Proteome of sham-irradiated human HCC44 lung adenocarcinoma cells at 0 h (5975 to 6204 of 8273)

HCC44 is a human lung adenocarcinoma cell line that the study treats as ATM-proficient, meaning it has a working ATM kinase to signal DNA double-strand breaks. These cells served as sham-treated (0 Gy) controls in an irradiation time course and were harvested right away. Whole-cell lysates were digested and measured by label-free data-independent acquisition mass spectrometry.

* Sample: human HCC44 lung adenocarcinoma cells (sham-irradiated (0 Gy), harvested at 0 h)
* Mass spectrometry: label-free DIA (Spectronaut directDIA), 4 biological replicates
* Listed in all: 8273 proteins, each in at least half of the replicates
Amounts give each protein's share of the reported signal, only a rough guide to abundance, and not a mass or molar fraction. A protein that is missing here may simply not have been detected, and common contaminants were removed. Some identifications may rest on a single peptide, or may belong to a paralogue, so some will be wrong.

| Rank | Gene | Name | Abundance (ppm) |
| --- | --- | --- | --- |
| 5975 | DENND4C | DENN domain-containing protein 4C | 6.4 |
| 5976 | LMLN | Leishmanolysin-like peptidase | 6.4 |
| 5977 | AMY1B/AMY1C/AMY1A/… | Alpha-amylase 1B | 6.4 |
| 5978 | MAP2K4 | Dual specificity mitogen-activated protein kinase kinase 4 | 6.4 |
| 5979 | MON1A | Vacuolar fusion protein MON1 homolog A | 6.4 |
| 5980 | FNBP1L | Formin-binding protein 1-like | 6.4 |
| 5981 | SHANK2 | SH3 and multiple ankyrin repeat domains protein 2 | 6.4 |
| 5982 | SCNM1 | Sodium channel modifier 1 | 6.4 |
| 5983 | TAF7 | Transcription initiation factor TFIID subunit 7 | 6.4 |
| 5984 | MARVELD2 | MARVEL domain-containing protein 2 | 6.4 |
| 5985 | BORCS8 | BLOC-1-related complex subunit 8 | 6.4 |
| 5986 | NSRP1 | Nuclear speckle splicing regulatory protein 1 | 6.4 |
| 5987 | SERPINB5 | Serpin B5 | 6.4 |
| 5988 | OSBPL10 | Oxysterol-binding protein-related protein 10 | 6.4 |
| 5989 | NGLY1 | Peptide-N(4)-(N-acetyl-beta-glucosaminyl)asparagine amidase | 6.4 |
| 5990 | MAPRE2 | Microtubule-associated protein RP/EB family member 2 | 6.4 |
| 5991 | ALKBH6 | Probable RNA/DNA demethylase ALKBH6 | 6.4 |
| 5992 | PRPSAP1 | Phosphoribosyl pyrophosphate synthase-associated protein 1 | 6.4 |
| 5993 | TTC7A | Tetratricopeptide repeat protein 7A | 6.4 |
| 5994 | TMEM50B | Transmembrane protein 50B | 6.4 |
| 5995 | NEK9 | Serine/threonine-protein kinase Nek9 | 6.3 |
| 5996 | DERL2 | Derlin-2 | 6.3 |
| 5997 | MCM10 | Protein MCM10 homolog | 6.3 |
| 5998 | COX10 | Protoheme IX farnesyltransferase, mitochondrial | 6.3 |
| 5999 | PLEKHA1 | Pleckstrin homology domain containing A1 | 6.3 |
| 6000 | RIC1 | Guanine nucleotide exchange factor subunit RIC1 | 6.3 |
| 6001 | PAAF1 | Proteasomal ATPase-associated factor 1 | 6.3 |
| 6002 | PI4K2B | Phosphatidylinositol 4-kinase type 2-beta | 6.3 |
| 6003 | KMT2A | Histone-lysine N-methyltransferase 2A | 6.3 |
| 6004 | RNF113A | E3 ubiquitin-protein ligase RNF113A | 6.3 |
| 6005 | SNX24 | Sorting nexin-24 | 6.3 |
| 6006 | FBXL4 | F-box/LRR-repeat protein 4 | 6.3 |
| 6007 | HMGCR | 3-hydroxy-3-methylglutaryl-coenzyme A reductase | 6.3 |
| 6008 | COQ3 | Ubiquinone biosynthesis O-methyltransferase, mitochondrial | 6.3 |
| 6009 | RNF7 | RING-box protein 2 | 6.3 |
| 6010 | CDK13 | Cyclin-dependent kinase 13 | 6.3 |
| 6011 | TUBGCP5 | Gamma-tubulin complex component 5 | 6.3 |
| 6012 | ATXN7L3B | Ataxin-7-like protein 3B | 6.3 |
| 6013 | MTFR1L | Mitochondrial fission regulator 1-like | 6.2 |
| 6014 | CELSR1 | Cadherin EGF LAG seven-pass G-type receptor 1 | 6.2 |
| 6015 | CDC6 | Cell division control protein 6 homolog | 6.2 |
| 6016 | URB1 | Nucleolar pre-ribosomal-associated protein 1 | 6.2 |
| 6017 | HERC2 | E3 ubiquitin-protein ligase HERC2 | 6.2 |
| 6018 | DICER1 | Endoribonuclease Dicer | 6.2 |
| 6019 | MIER1 | Mesoderm induction early response protein 1 | 6.2 |
| 6020 | BLM | RecQ-like DNA helicase BLM | 6.2 |
| 6021 | NUDT1 | Oxidized purine nucleoside triphosphate hydrolase | 6.2 |
| 6022 | CENPU | Centromere protein U | 6.2 |
| 6023 | XPOT | Exportin-T | 6.2 |
| 6024 | PLEKHA2 | Pleckstrin homology domain-containing family A member 2 | 6.2 |
| 6025 | TBC1D13 | TBC1 domain family member 13 | 6.2 |
| 6026 | PIBF1 | Progesterone-induced-blocking factor 1 | 6.2 |
| 6027 | ABHD6 | Monoacylglycerol lipase ABHD6 | 6.2 |
| 6028 | NUFIP1 | FMR1-interacting protein NUFIP1 | 6.2 |
| 6029 | HAUS5 | HAUS augmin-like complex subunit 5 | 6.2 |
| 6030 | NCOA6 | Nuclear receptor coactivator 6 | 6.2 |
| 6031 | PORCN | Protein-serine O-palmitoleoyltransferase porcupine | 6.2 |
| 6032 | ARFGEF1 | Brefeldin A-inhibited guanine nucleotide-exchange protein 1 | 6.2 |
| 6033 | LY6K | Lymphocyte antigen 6K | 6.2 |
| 6034 | TPM2 | Tropomyosin beta chain | 6.1 |
| 6035 | ETFRF1 | Electron transfer flavoprotein regulatory factor 1 | 6.1 |
| 6036 | SOX13 | Transcription factor SOX-13 | 6.1 |
| 6037 | NADK | NAD kinase | 6.1 |
| 6038 | CST7 | Cystatin-F | 6.1 |
| 6039 | PLAAT3 | Phospholipase A and acyltransferase 3 | 6.1 |
| 6040 | CTIF | CBP80/20-dependent translation initiation factor | 6.1 |
| 6041 | RYR2 | Ryanodine receptor 2 | 6.1 |
| 6042 | CIAO2A | Cytosolic iron-sulfur assembly component 2A | 6.1 |
| 6043 | PEX19 | Peroxisomal biogenesis factor 19 | 6.1 |
| 6044 | ZBTB11 | Zinc finger and BTB domain-containing protein 11 | 6.1 |
| 6045 | POLB | DNA polymerase beta | 6.1 |
| 6046 | CMC4 | Cx9C motif-containing protein 4 | 6.1 |
| 6047 | ADGRE2 | Adhesion G protein-coupled receptor E2 | 6.1 |
| 6048 | MTMR6 | Phosphatidylinositol-3,5-bisphosphate 3-phosphatase MTMR6 | 6.1 |
| 6049 | MICAL3 | [F-actin]-monooxygenase MICAL3 | 6.1 |
| 6050 | POLR2K | DNA-directed RNA polymerases I, II, and III subunit RPABC4 | 6.1 |
| 6051 | SLU7 | Pre-mRNA-splicing factor SLU7 | 6.1 |
| 6052 | EIF2B2 | Translation initiation factor eIF2B subunit beta | 6.1 |
| 6053 | FSTL3 | Follistatin-related protein 3 | 6.1 |
| 6054 | DCAF4 | DDB1- and CUL4-associated factor 4 | 6.1 |
| 6055 | GCFC2 | Intron Large complex component GCFC2 | 6.1 |
| 6056 | DGAT1 | Diacylglycerol O-acyltransferase 1 | 6.1 |
| 6057 | TMEM120B | Transmembrane protein 120B | 6.1 |
| 6058 | RABEP1 | Rab GTPase-binding effector protein 1 | 6.1 |
| 6059 | ADCY7 | Adenylate cyclase type 7 | 6.1 |
| 6060 | SRP19 | Signal recognition particle 19 kDa protein | 6.1 |
| 6061 | ZFP36L1 | mRNA decay activator protein ZFP36L1 | 6 |
| 6062 | CHTF8 | Chromosome transmission fidelity protein 8 homolog | 6 |
| 6063 | TFPI2 | Tissue factor pathway inhibitor 2 | 6 |
| 6064 | DNAJC14 | DnaJ homolog subfamily C member 14 | 6 |
| 6065 | HPS3 | BLOC-2 complex member HPS3 | 6 |
| 6066 | NFKBIB | NF-kappa-B inhibitor beta | 6 |
| 6067 | ACSF2 | Medium-chain acyl-CoA ligase ACSF2, mitochondrial | 6 |
| 6068 | LRCH4 | Leucine-rich repeat and calponin homology domain-containing protein 4 | 6 |
| 6069 | TNFRSF1A | Tumor necrosis factor receptor superfamily member 1A | 6 |
| 6070 | S1PR3 | Sphingosine 1-phosphate receptor 3 | 6 |
| 6071 | RMI1 | RecQ-mediated genome instability protein 1 | 6 |
| 6072 | UTP23 | rRNA-processing protein UTP23 homolog | 6 |
| 6073 | KIF18B | Kinesin-like protein KIF18B | 6 |
| 6074 | PHGDH | D-3-phosphoglycerate dehydrogenase | 6 |
| 6075 | RFFL | E3 ubiquitin-protein ligase rififylin | 6 |
| 6076 | MSANTD2 | Myb/SANT-like DNA-binding domain-containing protein 2 | 6 |
| 6077 | BORCS6 | BLOC-1-related complex subunit 6 | 6 |
| 6078 | MARVELD1 | MARVEL domain-containing protein 1 | 6 |
| 6079 | CDCA2 | Cell division cycle-associated protein 2 | 6 |
| 6080 | BORCS7 | BLOC-1-related complex subunit 7 | 6 |
| 6081 | SMG7 | Nonsense-mediated mRNA decay factor SMG7 | 6 |
| 6082 | EMSY | BRCA2-interacting transcriptional repressor EMSY | 6 |
| 6083 | LMCD1 | LIM and cysteine-rich domains protein 1 | 6 |
| 6084 | RAF1 | RAF proto-oncogene serine/threonine-protein kinase | 6 |
| 6085 | ENTPD7 | Ectonucleoside triphosphate diphosphohydrolase 7 | 6 |
| 6086 | PEDS1 | Plasmanylethanolamine desaturase 1 | 6 |
| 6087 | YY1AP1 | YY1-associated protein 1 | 6 |
| 6088 | SNIP1 | Smad nuclear-interacting protein 1 | 6 |
| 6089 | ZKSCAN1 | Zinc finger protein with KRAB and SCAN domains 1 | 6 |
| 6090 | RAI1 | Retinoic acid-induced protein 1 | 6 |
| 6091 | MRTFA | Myocardin related transcription factor A | 6 |
| 6092 | PDCD1LG2 | Programmed cell death 1 ligand 2 | 6 |
| 6093 | FHL3 | Four and a half LIM domains protein 3 | 6 |
| 6094 | POLR2J | DNA-directed RNA polymerase II subunit RPB11-a | 5.9 |
| 6095 | TCF3 | Transcription factor E2-alpha | 5.9 |
| 6096 | RBBP8 | DNA endonuclease RBBP8 | 5.9 |
| 6097 | DDX19B | ATP-dependent RNA helicase DDX19B | 5.9 |
| 6098 | SOWAHB | Ankyrin repeat domain-containing protein SOWAHB | 5.9 |
| 6099 | MOB1B | MOB kinase activator 1B | 5.9 |
| 6100 | BAG5 | BAG family molecular chaperone regulator 5 | 5.9 |
| 6101 | CARMIL2 | Capping protein, Arp2/3 and myosin-I linker protein 2 | 5.9 |
| 6102 | SEMA3A | Semaphorin-3A | 5.9 |
| 6103 | DHX40 | Probable ATP-dependent RNA helicase DHX40 | 5.9 |
| 6104 | VRK3 | Serine/threonine-protein kinase VRK3 | 5.9 |
| 6105 | HIF1AN | Hypoxia-inducible factor 1-alpha inhibitor | 5.9 |
| 6106 | GNB3 | G protein subunit beta 3 | 5.9 |
| 6107 | SLC25A28 | Mitoferrin-2 | 5.9 |
| 6108 | TCTN2 | Tectonic-2 | 5.9 |
| 6109 | ITGB2 | Integrin beta-2 | 5.9 |
| 6110 | PFKFB2 | 6-phosphofructo-2-kinase/fructose-2,6-bisphosphatase 2 | 5.9 |
| 6111 | AGA | N(4)-(beta-N-acetylglucosaminyl)-L-asparaginase | 5.9 |
| 6112 | FBXO22 | F-box only protein 22 | 5.9 |
| 6113 | TMEM68 | DGAT1/2-independent enzyme synthesizing storage lipids | 5.9 |
| 6114 | YTHDC1 | YTH domain-containing family protein | 5.9 |
| 6115 | MAN1A1 | Mannosyl-oligosaccharide 1,2-alpha-mannosidase IA | 5.9 |
| 6116 | WDR35 | WD repeat-containing protein 35 | 5.9 |
| 6117 | MCRIP2 | MAPK regulated corepressor interacting protein 2 | 5.9 |
| 6118 | FAM114A2 | Protein FAM114A2 | 5.9 |
| 6119 | SS18 | Protein SSXT | 5.9 |
| 6120 | MTHFSD | Methenyltetrahydrofolate synthase domain-containing protein | 5.9 |
| 6121 | RSBN1 | Lysine-specific demethylase 9 | 5.9 |
| 6122 | SIK3 | Serine/threonine-protein kinase SIK3 | 5.9 |
| 6123 | EHD3 | EH domain-containing protein 3 | 5.8 |
| 6124 | TAF6L | TAF6-like RNA polymerase II p300/CBP-associated factor-associated factor 65 kDa subunit 6L | 5.8 |
| 6125 | SORBS3 | Vinexin | 5.8 |
| 6126 | AATF | Protein AATF | 5.8 |
| 6127 | ASL | Argininosuccinate lyase | 5.8 |
| 6128 | GYS1 | Glycogen [starch] synthase, muscle | 5.8 |
| 6129 | RIPOR1 | Rho family-interacting cell polarization regulator 1 | 5.8 |
| 6130 | GEMIN7 | Gem-associated protein 7 | 5.8 |
| 6131 | POP4 | Ribonuclease P protein subunit p29 | 5.8 |
| 6132 | CISD3 | CDGSH iron-sulfur domain-containing protein 3, mitochondrial | 5.8 |
| 6133 | RNF139 | E3 ubiquitin-protein ligase RNF139 | 5.8 |
| 6134 | MYCBP2 | E3 ubiquitin-protein ligase MYCBP2 | 5.8 |
| 6135 | SLC35E2B | Solute carrier family 35 member E2B | 5.8 |
| 6136 | VEZF1 | Vascular endothelial zinc finger 1 | 5.8 |
| 6137 | POP5 | Ribonuclease P/MRP protein subunit POP5 | 5.8 |
| 6138 | IMPA2 | Inositol monophosphatase 2 | 5.8 |
| 6139 | CTCF | Transcriptional repressor CTCF | 5.8 |
| 6140 | ENPP4 | Bis(5'-adenosyl)-triphosphatase ENPP4 | 5.8 |
| 6141 | ATN1 | Atrophin-1 | 5.8 |
| 6142 | PPIG | Peptidyl-prolyl cis-trans isomerase G | 5.8 |
| 6143 | KIAA1191 | Putative monooxygenase p33MONOX | 5.8 |
| 6144 | RNF170 | E3 ubiquitin-protein ligase RNF170 | 5.8 |
| 6145 | EPB41L1 | Band 4.1-like protein 1 | 5.8 |
| 6146 | EFNA5 | Ephrin-A5 | 5.8 |
| 6147 | EBAG9 | Receptor-binding cancer antigen expressed on SiSo cells | 5.8 |
| 6148 | PTBP2 | Polypyrimidine tract-binding protein 2 | 5.8 |
| 6149 | PIK3CD | Phosphatidylinositol 4,5-bisphosphate 3-kinase catalytic subunit delta isoform | 5.8 |
| 6150 | CBX6 | Chromobox protein homolog 6 | 5.8 |
| 6151 | CHTF18 | Chromosome transmission fidelity protein 18 homolog | 5.8 |
| 6152 | MLF2 | Myeloid leukemia factor 2 | 5.8 |
| 6153 | NHSL1 | NHS-like protein 1 | 5.8 |
| 6154 | ERCC5 | DNA excision repair protein ERCC-5 | 5.7 |
| 6155 | NEO1 | Neogenin | 5.7 |
| 6156 | ARHGEF16 | Rho guanine nucleotide exchange factor 16 | 5.7 |
| 6157 | SPRED2 | Sprouty-related, EVH1 domain-containing protein 2 | 5.7 |
| 6158 | TAOK2 | Serine/threonine-protein kinase TAO2 | 5.7 |
| 6159 | HDHD2 | Haloacid dehalogenase-like hydrolase domain-containing protein 2 | 5.7 |
| 6160 | COL4A6 | Collagen alpha-6(IV) chain | 5.7 |
| 6161 | JOSD1 | Josephin-1 | 5.7 |
| 6162 | ANGEL2 | Protein angel homolog 2 | 5.7 |
| 6163 | CD74 | HLA class II histocompatibility antigen gamma chain | 5.7 |
| 6164 | MED11 | Mediator of RNA polymerase II transcription subunit 11 | 5.7 |
| 6165 | P4HTM | Transmembrane prolyl 4-hydroxylase | 5.7 |
| 6166 | TTC39C | Tetratricopeptide repeat protein 39C | 5.7 |
| 6167 | EPHA5 | Ephrin type-A receptor 5 | 5.7 |
| 6168 | RAB3D | Ras-related protein Rab-3D | 5.7 |
| 6169 | UBE2E2 | Ubiquitin-conjugating enzyme E2 E2 | 5.7 |
| 6170 | SSBP4 | Single-stranded DNA-binding protein 4 | 5.7 |
| 6171 | GALNT3 | Polypeptide N-acetylgalactosaminyltransferase 3 | 5.7 |
| 6172 | XPA | DNA repair protein complementing XP-A cells | 5.7 |
| 6173 | CSPP1 | Centrosome and spindle pole associated protein 1 | 5.7 |
| 6174 | EFL1 | Elongation factor-like GTPase 1 | 5.7 |
| 6175 | CYP2S1 | Cytochrome P450 2S1 | 5.7 |
| 6176 | ZNF595 | Zinc finger protein 595 | 5.6 |
| 6177 | STAT2 | Signal transducer and activator of transcription 2 | 5.6 |
| 6178 | RGPD8 | RANBP2-like and GRIP domain-containing protein 8 | 5.6 |
| 6179 | LOX | Protein-lysine 6-oxidase | 5.6 |
| 6180 | PPM1L | Protein phosphatase 1L | 5.6 |
| 6181 | CENPF | Centromere protein F | 5.6 |
| 6182 | PKN1 | Serine/threonine-protein kinase N1 | 5.6 |
| 6183 | NHS | Actin remodeling regulator NHS | 5.6 |
| 6184 | SMG1 | Serine/threonine-protein kinase SMG1 | 5.6 |
| 6185 | CAMLG | Guided entry of tail-anchored proteins factor CAMLG | 5.6 |
| 6186 | MSL1 | Male-specific lethal 1 homolog | 5.6 |
| 6187 | UBA5 | Ubiquitin-like modifier-activating enzyme 5 | 5.6 |
| 6188 | LYZ | Lysozyme C | 5.6 |
| 6189 | MFSD9 | Major facilitator superfamily domain-containing protein 9 | 5.6 |
| 6190 | KDM4B | Lysine-specific demethylase 4B | 5.6 |
| 6191 | TAS2R1 | Taste receptor type 2 member 1 | 5.6 |
| 6192 | PIAS1 | E3 SUMO-protein ligase PIAS1 | 5.6 |
| 6193 | ITM2C | Integral membrane protein 2C | 5.6 |
| 6194 | ZHX1 | Zinc fingers and homeoboxes protein 1 | 5.6 |
| 6195 | ICE1 | Little elongation complex subunit 1 | 5.6 |
| 6196 | XIAP | E3 ubiquitin-protein ligase XIAP | 5.6 |
| 6197 | EREG | Proepiregulin | 5.6 |
| 6198 | BLVRB | Flavin reductase (NADPH) | 5.6 |
| 6199 | CENPM | Centromere protein M | 5.6 |
| 6200 | ZC3HC1 | Zinc finger C3HC-type protein 1 | 5.6 |
| 6201 | ZBED1 | E3 SUMO-protein ligase ZBED1 | 5.6 |
| 6202 | ATP13A2 | Polyamine-transporting ATPase 13A2 | 5.6 |
| 6203 | PCOLCE2 | Procollagen C-endopeptidase enhancer 2 | 5.6 |
| 6204 | CEP131 | Centrosomal protein of 131 kDa | 5.6 |